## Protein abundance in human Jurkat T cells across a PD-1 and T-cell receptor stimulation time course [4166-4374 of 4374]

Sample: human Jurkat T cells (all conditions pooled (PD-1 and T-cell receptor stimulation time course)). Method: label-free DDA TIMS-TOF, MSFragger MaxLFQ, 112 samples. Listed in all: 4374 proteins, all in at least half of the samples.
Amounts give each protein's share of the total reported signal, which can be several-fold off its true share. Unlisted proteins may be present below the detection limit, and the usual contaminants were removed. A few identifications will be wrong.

| Rank | Gene | Protein id | Protein | Amount (ppm) |
| --- | --- | --- | --- | --- |
| 4166 | THAP12 | O43422 | 52 kDa repressor of the inhibitor of the protein kinase | 25 |
| 4167 | LRCH4 | O75427 | Leucine-rich repeat and calponin homology domain-containing protein 4 | 25 |
| 4168 | NUMB | P49757 | Protein numb homolog | 25 |
| 4169 | ATP6AP1 | Q15904 | V-type proton ATPase subunit S1 | 25 |
| 4170 | SOX4 | Q06945 | Transcription factor SOX-4 | 25 |
| 4171 | CAMKK2 | Q96RR4 | Calcium/calmodulin-dependent protein kinase kinase 2 | 25 |
| 4172 | DDX3Y | O15523 | ATP-dependent RNA helicase DDX3Y | 24 |
| 4173 | GGA3 | Q9NZ52 | ADP-ribosylation factor-binding protein GGA3 | 24 |
| 4174 | C8orf82 | Q6P1X6 | UPF0598 protein C8orf82 | 24 |
| 4175 | PPP4R3B | Q5MIZ7 | Serine/threonine-protein phosphatase 4 regulatory subunit 3B | 24 |
| 4176 | FBXL20 | Q96IG2 | F-box/LRR-repeat protein 20 | 24 |
| 4177 | ZBTB1 | Q9Y2K1 | Zinc finger and BTB domain-containing protein 1 | 24 |
| 4178 | CCDC137 | Q6PK04 | Coiled-coil domain-containing protein 137 | 24 |
| 4179 | DUS2 | Q9NX74 | tRNA-dihydrouridine(20) synthase [NAD(P)+]-like | 24 |
| 4180 | FBXO28 | Q9NVF7 | F-box only protein 28 | 24 |
| 4181 | FOXO3 | O43524 | Forkhead box protein O3 | 24 |
| 4182 | TIMM29 | Q9BSF4 | Mitochondrial import inner membrane translocase subunit Tim29 | 24 |
| 4183 | TFB1M | Q8WVM0 | Dimethyladenosine transferase 1, mitochondrial | 24 |
| 4184 | DNMBP | Q6XZF7 | Dynamin-binding protein | 24 |
| 4185 | SMAP1 | Q8IYB5 | Stromal membrane-associated protein 1 | 24 |
| 4186 | SNX18 | Q96RF0 | Sorting nexin-18 | 24 |
| 4187 | SMG7 | Q92540 | Nonsense-mediated mRNA decay factor SMG7 | 24 |
| 4188 | SLC38A2 | Q96QD8 | Sodium-coupled neutral amino acid symporter 2 | 24 |
| 4189 | FAM76B | Q5HYJ3 | Protein FAM76B | 24 |
| 4190 | UHRF2 | Q96PU4 | E3 ubiquitin-protein ligase UHRF2 | 24 |
| 4191 | C16orf87 | Q6PH81 | UPF0547 protein C16orf87 | 24 |
| 4192 | OS9 | Q13438 | Protein OS-9 | 23 |
| 4193 | DDRGK1 | Q96HY6 | DDRGK domain-containing protein 1 | 23 |
| 4194 | CCNDBP1 | O95273 | Cyclin-D1-binding protein 1 | 23 |
| 4195 | RNF25 | Q96BH1 | E3 ubiquitin-protein ligase RNF25 | 23 |
| 4196 | CHMP2A | O43633 | Charged multivesicular body protein 2a | 23 |
| 4197 | RFXAP | O00287 | Regulatory factor X-associated protein | 23 |
| 4198 | MGAT4A | Q9UM21 | Alpha-1,3-mannosyl-glycoprotein 4-beta-N-acetylglucosaminyltransferase A | 23 |
| 4199 | CD84 | Q9UIB8 | SLAM family member 5 | 23 |
| 4200 | UBASH3B | Q8TF42 | Ubiquitin-associated and SH3 domain-containing protein B | 23 |
| 4201 | CYBC1 | Q9BQA9 | Cytochrome b-245 chaperone 1 | 23 |
| 4202 | SUPT7L | O94864 | STAGA complex 65 subunit gamma | 23 |
| 4203 | ACTR1B | P42025 | Beta-centractin | 23 |
| 4204 | CRELD2 | Q6UXH1 | Protein disulfide isomerase CRELD2 | 23 |
| 4205 | RAB22A | Q9UL26 | Ras-related protein Rab-22A | 23 |
| 4206 | MED23 | Q9ULK4 | Mediator of RNA polymerase II transcription subunit 23 | 23 |
| 4207 | HVCN1 | Q96D96 | Voltage-gated hydrogen channel 1 | 22 |
| 4208 | PANK4 | Q9NVE7 | 4'-phosphopantetheine phosphatase | 22 |
| 4209 | INTS2 | Q9H0H0 | Integrator complex subunit 2 | 22 |
| 4210 | MIER1 | Q8N108 | Mesoderm induction early response protein 1 | 22 |
| 4211 | CEP63 | Q96MT8 | Centrosomal protein of 63 kDa | 22 |
| 4212 | ARMCX3 | Q9UH62 | Armadillo repeat-containing X-linked protein 3 | 22 |
| 4213 | CERS6 | Q6ZMG9 | Ceramide synthase 6 | 22 |
| 4214 | PATZ1 | Q9HBE1 | POZ-, AT hook-, and zinc finger-containing protein 1 | 22 |
| 4215 | ALCAM | Q13740 | CD166 antigen | 22 |
| 4216 | ATF7IP | Q6VMQ6 | Activating transcription factor 7-interacting protein 1 | 22 |
| 4217 | KATNB1 | Q9BVA0 | Katanin p80 WD40 repeat-containing subunit B1 | 22 |
| 4218 | AUH | Q13825 | Methylglutaconyl-CoA hydratase, mitochondrial | 22 |
| 4219 | MCRS1 | Q96EZ8 | Microspherule protein 1 | 22 |
| 4220 | AGGF1 | Q8N302 | Angiogenic factor with G patch and FHA domains 1 | 22 |
| 4221 | ATG13 | O75143 | Autophagy-related protein 13 | 22 |
| 4222 | STIM2 | Q9P246 | Stromal interaction molecule 2 | 22 |
| 4223 | PUS7L | Q9H0K6 | Pseudouridylate synthase PUS7L | 22 |
| 4224 | ARHGAP27 | Q6ZUM4 | Rho GTPase-activating protein 27 | 21 |
| 4225 | MRPL30 | Q8TCC3 | Large ribosomal subunit protein uL30m | 21 |
| 4226 | GNG10 | P50151 | Guanine nucleotide-binding protein G(I)/G(S)/G(O) subunit gamma-10 | 21 |
| 4227 | LRIF1 | Q5T3J3 | Ligand-dependent nuclear receptor-interacting factor 1 | 21 |
| 4228 | RABL2A | Q9UBK7 | Rab-like protein 2A | 21 |
| 4229 | DPH2 | Q9BQC3 | 2-(3-amino-3-carboxypropyl)histidine synthase subunit 2 | 21 |
| 4230 | NUB1 | Q9Y5A7 | NEDD8 ultimate buster 1 | 21 |
| 4231 | COG8 | Q96MW5 | Conserved oligomeric Golgi complex subunit 8 | 21 |
| 4232 | DCAF8 | Q5TAQ9 | DDB1- and CUL4-associated factor 8 | 21 |
| 4233 | ARPP21 | Q9UBL0 | cAMP-regulated phosphoprotein 21 | 21 |
| 4234 | CD2 | P06729 | T-cell surface antigen CD2 | 21 |
| 4235 | LENG8 | Q96PV6 | Leukocyte receptor cluster member 8 | 21 |
| 4236 | TCEAL5 | Q5H9L2 | Transcription elongation factor A protein-like 5 | 21 |
| 4237 | SIVA1 | O15304 | Apoptosis regulatory protein Siva | 20 |
| 4238 | HEXIM2 | Q96MH2 | Protein HEXIM2 | 20 |
| 4239 | GOLPH3L | Q9H4A5 | Golgi phosphoprotein 3-like | 20 |
| 4240 | SEPTIN8 | Q92599 | Septin-8 | 20 |
| 4241 | KANSL2 | Q9H9L4 | KAT8 regulatory NSL complex subunit 2 | 20 |
| 4242 | PANK2 | Q9BZ23 | Pantothenate kinase 2, mitochondrial | 20 |
| 4243 | SETD2 | Q9BYW2 | Histone-lysine N-methyltransferase SETD2 | 20 |
| 4244 | GTSE1 | Q9NYZ3 | G2 and S phase-expressed protein 1 | 20 |
| 4245 | PARP12 | Q9H0J9 | Protein mono-ADP-ribosyltransferase PARP12 | 20 |
| 4246 | PTMS | P20962 | Parathymosin | 20 |
| 4247 | BAD | Q92934 | Bcl2-associated agonist of cell death | 20 |
| 4248 | MAP2K7 | O14733 | Dual specificity mitogen-activated protein kinase kinase 7 | 20 |
| 4249 | TOP3B | O95985 | DNA topoisomerase 3-beta-1 | 20 |
| 4250 | NAA30 | Q147X3 | N-alpha-acetyltransferase 30 | 20 |
| 4251 | RBMX2 | Q9Y388 | RNA-binding motif protein, X-linked 2 | 20 |
| 4252 | ADO | Q96SZ5 | 2-aminoethanethiol dioxygenase | 20 |
| 4253 | DFFB | O76075 | DNA fragmentation factor subunit beta | 20 |
| 4254 | VTI1A | Q96AJ9 | Vesicle transport through interaction with t-SNAREs homolog 1A | 20 |
| 4255 | LYRM4 | Q9HD34 | LYR motif-containing protein 4 | 20 |
| 4256 | LIMK2 | P53671 | LIM domain kinase 2 | 20 |
| 4257 | ZNF280C | Q8ND82 | Zinc finger protein 280C | 20 |
| 4258 | EMC10 | Q5UCC4 | ER membrane protein complex subunit 10 | 20 |
| 4259 | NUDT8 | Q8WV74 | Mitochondrial coenzyme A diphosphatase NUDT8 | 20 |
| 4260 | AIRIM | Q9NX04 | AFG2-interacting ribosome maturation factor | 19 |
| 4261 | ARID4B | Q4LE39 | AT-rich interactive domain-containing protein 4B | 19 |
| 4262 | IQSEC1 | Q6DN90 | IQ motif and SEC7 domain-containing protein 1 | 19 |
| 4263 | ASCC3 | Q8N3C0 | Activating signal cointegrator 1 complex subunit 3 | 19 |
| 4264 | SIGMAR1 | Q99720 | Sigma non-opioid intracellular receptor 1 | 19 |
| 4265 | TOR1B | O14657 | Torsin-1B | 19 |
| 4266 | ERC1 | Q8IUD2 | ELKS/Rab6-interacting/CAST family member 1 | 19 |
| 4267 | RASA1 | P20936 | Ras GTPase-activating protein 1 | 19 |
| 4268 | PUS3 | Q9BZE2 | tRNA pseudouridine(38/39) synthase | 19 |
| 4269 | WDR46 | O15213 | WD repeat-containing protein 46 | 19 |
| 4270 | BNIP2 | Q12982 | BCL2/adenovirus E1B 19 kDa protein-interacting protein 2 | 19 |
| 4271 | N4BP1 | O75113 | NEDD4-binding protein 1 | 19 |
| 4272 | HIGD1A | Q9Y241 | HIG1 domain family member 1A, mitochondrial | 19 |
| 4273 | EIF4E2 | O60573 | Eukaryotic translation initiation factor 4E type 2 | 19 |
| 4274 | APOOL | Q6UXV4 | MICOS complex subunit MIC27 | 19 |
| 4275 | MED6 | O75586 | Mediator of RNA polymerase II transcription subunit 6 | 19 |
| 4276 | ITGA5 | P08648 | Integrin alpha-5 | 19 |
| 4277 | MAP7D1 | Q3KQU3 | MAP7 domain-containing protein 1 | 19 |
| 4278 | ZFAND1 | Q8TCF1 | AN1-type zinc finger protein 1 | 18 |
| 4279 | CABIN1 | Q9Y6J0 | Calcineurin-binding protein cabin-1 | 18 |
| 4280 | ARMH3 | Q5T2E6 | Armadillo-like helical domain-containing protein 3 | 18 |
| 4281 | MEF2D | Q14814 | Myocyte-specific enhancer factor 2D | 18 |
| 4282 | IL32 | P24001 | Interleukin-32 | 18 |
| 4283 | ZEB1 | P37275 | Zinc finger E-box-binding homeobox 1 | 18 |
| 4284 | ELP6 | Q0PNE2 | Elongator complex protein 6 | 18 |
| 4285 | ICMT | O60725 | Protein-S-isoprenylcysteine O-methyltransferase | 18 |
| 4286 | TUBGCP5 | Q96RT8 | Gamma-tubulin complex component 5 | 18 |
| 4287 | RNF168 | Q8IYW5 | E3 ubiquitin-protein ligase RNF168 | 18 |
| 4288 | ABHD11 | Q8NFV4 | sn-1-specific diacylglycerol lipase ABHD11 | 18 |
| 4289 | KAT5 | Q92993 | Histone acetyltransferase KAT5 | 18 |
| 4290 | MECP2 | P51608 | Methyl-CpG-binding protein 2 | 18 |
| 4291 | FBXL18 | Q96ME1 | F-box/LRR-repeat protein 18 | 18 |
| 4292 | GTF2H1 | P32780 | General transcription factor IIH subunit 1 | 18 |
| 4293 | PPP6R2 | O75170 | Serine/threonine-protein phosphatase 6 regulatory subunit 2 | 18 |
| 4294 | SP3 | Q02447 | Transcription factor Sp3 | 18 |
| 4295 | MAPKAP1 | Q9BPZ7 | Target of rapamycin complex 2 subunit MAPKAP1 | 18 |
| 4296 | CHST11 | Q9NPF2 | Carbohydrate sulfotransferase 11 | 18 |
| 4297 | CCNB2 | O95067 | G2/mitotic-specific cyclin-B2 | 18 |
| 4298 | TOPBP1 | Q92547 | DNA topoisomerase 2-binding protein 1 | 18 |
| 4299 | NUCKS1 | Q9H1E3 | Nuclear ubiquitous casein and cyclin-dependent kinase substrate 1 | 17 |
| 4300 | PAK1IP1 | Q9NWT1 | p21-activated protein kinase-interacting protein 1 | 17 |
| 4301 | NARF | Q9UHQ1 | Nuclear prelamin A recognition factor | 17 |
| 4302 | LAGE3 | Q14657 | EKC/KEOPS complex subunit LAGE3 | 17 |
| 4303 | CCNA2 | P20248 | Cyclin-A2 | 17 |
| 4304 | HOMER3 | Q9NSC5 | Homer protein homolog 3 | 17 |
| 4305 | ANKRD39 | Q53RE8 | Ankyrin repeat domain-containing protein 39 | 17 |
| 4306 | CHMP1B | Q7LBR1 | Charged multivesicular body protein 1b | 17 |
| 4307 | TRAPPC9 | Q96Q05 | Trafficking protein particle complex subunit 9 | 17 |
| 4308 | CLP1 | Q92989 | Polyribonucleotide 5'-hydroxyl-kinase Clp1 | 17 |
| 4309 | MIA2 | Q96PC5 | Melanoma inhibitory activity protein 2 | 17 |
| 4310 | XPA | P23025 | DNA repair protein complementing XP-A cells | 17 |
| 4311 | SPATS2 | Q86XZ4 | Spermatogenesis-associated serine-rich protein 2 | 16 |
| 4312 | ERLIN2 | O94905 | Erlin-2 | 16 |
| 4313 | RETREG3 | Q86VR2 | Reticulophagy regulator 3 | 16 |
| 4314 | FASTKD5 | Q7L8L6 | FAST kinase domain-containing protein 5, mitochondrial | 16 |
| 4315 | TRAPPC2L | Q9UL33 | Trafficking protein particle complex subunit 2-like protein | 16 |
| 4316 | THTPA | Q9BU02 | Thiamine-triphosphatase | 16 |
| 4317 | MED10 | Q9BTT4 | Mediator of RNA polymerase II transcription subunit 10 | 16 |
| 4318 | H2AX | P16104 | Histone H2AX | 16 |
| 4319 | KBTBD11 | O94819 | Kelch repeat and BTB domain-containing protein 11 | 16 |
| 4320 | MED25 | Q71SY5 | Mediator of RNA polymerase II transcription subunit 25 | 16 |
| 4321 | NUFIP1 | Q9UHK0 | FMR1-interacting protein NUFIP1 | 16 |
| 4322 | MAN1A2 | O60476 | Mannosyl-oligosaccharide 1,2-alpha-mannosidase IB | 16 |
| 4323 | RESF1 | Q9HCM1 | Retroelement silencing factor 1 | 16 |
| 4324 | SETD1A | O15047 | Histone-lysine N-methyltransferase SETD1A | 15 |
| 4325 | COMMD10 | Q9Y6G5 | COMM domain-containing protein 10 | 15 |
| 4326 | FLAD1 | Q8NFF5 | FAD synthase | 15 |
| 4327 | SIKE1 | Q9BRV8 | Suppressor of IKBKE 1 | 15 |
| 4328 | GRAMD4 | Q6IC98 | GRAM domain-containing protein 4 | 15 |
| 4329 | VLDLR | P98155 | Very low-density lipoprotein receptor | 15 |
| 4330 | FBXO30 | Q8TB52 | F-box only protein 30 | 15 |
| 4331 | DNLZ | Q5SXM8 | DNL-type zinc finger protein | 15 |
| 4332 | DDX59 | Q5T1V6 | Probable ATP-dependent RNA helicase DDX59 | 15 |
| 4333 | STX5 | Q13190 | Syntaxin-5 | 14 |
| 4334 | PANX1 | Q96RD7 | Pannexin-1 | 14 |
| 4335 | WASH3P | C4AMC7 | Putative WAS protein family homolog 3 | 14 |
| 4336 | MRPL22 | Q9NWU5 | Large ribosomal subunit protein uL22m | 14 |
| 4337 | ZNF148 | Q9UQR1 | Zinc finger protein 148 | 14 |
| 4338 | CDC34 | P49427 | Ubiquitin-conjugating enzyme E2 R1 | 14 |
| 4339 | CRYZL1 | O95825 | Quinone oxidoreductase-like protein 1 | 14 |
| 4340 | SCRN3 | Q0VDG4 | Secernin-3 | 14 |
| 4341 | MAP3K2 | Q9Y2U5 | Mitogen-activated protein kinase kinase kinase 2 | 14 |
| 4342 | SNX4 | O95219 | Sorting nexin-4 | 13 |
| 4343 | ELP4 | Q96EB1 | Elongator complex protein 4 | 13 |
| 4344 | MRPL20 | Q9BYC9 | Large ribosomal subunit protein bL20m | 13 |
| 4345 | CENPQ | Q7L2Z9 | Centromere protein Q | 13 |
| 4346 | CEP128 | Q6ZU80 | Centrosomal protein of 128 kDa | 13 |
| 4347 | DENND6A | Q8IWF6 | Protein DENND6A | 13 |
| 4348 | ANLN | Q9NQW6 | Anillin | 13 |
| 4349 | ATP6V0A2 | Q9Y487 | V-type proton ATPase 116 kDa subunit a 2 | 13 |
| 4350 | RREB1 | Q92766 | Ras-responsive element-binding protein 1 | 12 |
| 4351 | CDS2 | O95674 | Phosphatidate cytidylyltransferase 2 | 12 |
| 4352 | CCM2 | Q9BSQ5 | Cerebral cavernous malformations 2 protein | 12 |
| 4353 | CTBS | Q01459 | Di-N-acetylchitobiase | 12 |
| 4354 | VANGL1 | Q8TAA9 | Vang-like protein 1 | 12 |
| 4355 | ARK2N | Q96B23 | Protein ARK2N | 11 |
| 4356 | N4BP2 | Q86UW6 | NEDD4-binding protein 2 | 11 |
| 4357 | PCNT | O95613 | Pericentrin | 11 |
| 4358 | AVEN | Q9NQS1 | Cell death regulator Aven | 11 |
| 4359 | MRTFB | Q9ULH7 | Myocardin-related transcription factor B | 11 |
| 4360 | SLC1A4 | P43007 | Neutral amino acid transporter A | 11 |
| 4361 | CCDC90B | Q9GZT6 | Coiled-coil domain-containing protein 90B, mitochondrial | 11 |
| 4362 | POLRMT | O00411 | DNA-directed RNA polymerase, mitochondrial | 10 |
| 4363 | BANP | Q8N9N5 | Protein BANP | 10 |
| 4364 | CIAO2B | Q9Y3D0 | Cytosolic iron-sulfur assembly component 2B | 9.9 |
| 4365 | RPL26L1 | Q9UNX3 | Ribosomal protein uL24-like | 9 |
| 4366 | MARK2 | Q7KZI7 | Serine/threonine-protein kinase MARK2 | 8.6 |
| 4367 | MRPL2 | Q5T653 | Large ribosomal subunit protein uL2m | 8.2 |
| 4368 | MELK | Q14680 | Maternal embryonic leucine zipper kinase | 8.1 |
| 4369 | FAM117B | Q6P1L5 | Protein FAM117B | 7.9 |
| 4370 | METTL1 | Q9UBP6 | tRNA (guanine-N(7)-)-methyltransferase | 7.2 |
| 4371 | FAS | P25445 | Tumor necrosis factor receptor superfamily member 6 | 6.8 |
| 4372 | NFRKB | Q6P4R8 | Nuclear factor related to kappa-B-binding protein | 5.9 |
| 4373 | DNAJB12 | Q9NXW2 | DnaJ homolog subfamily B member 12 | 4.8 |
| 4374 | SMG8 | Q8ND04 | Nonsense-mediated mRNA decay factor SMG8 | 4.1 |